== Zea mays Glutaredoxin-dependent peroxiredoxin (LOC100282052) ==

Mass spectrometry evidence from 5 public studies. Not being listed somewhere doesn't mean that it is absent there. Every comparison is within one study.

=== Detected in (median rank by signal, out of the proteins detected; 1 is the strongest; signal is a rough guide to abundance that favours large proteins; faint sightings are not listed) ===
- leaf [no. 60 of 1500 (2 studies, 58 to 63)]
- root (Zea mays with Herbaspirillum seropedicae) [no. 310 of 1000 (1 study)]
- root [no. 500 of 2200 (3 studies, 460 to 950)]